Title: Neurospora crassa NCU06145 – RING-6

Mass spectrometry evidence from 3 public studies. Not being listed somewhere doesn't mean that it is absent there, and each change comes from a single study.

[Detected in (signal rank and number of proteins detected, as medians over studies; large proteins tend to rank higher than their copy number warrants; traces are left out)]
conidia  no. 1500 of 3600 (1 study)
mycelium  no. 1800 of 3600 (1 study)
cultured cells  no. 1900 of 3200 (2 studies)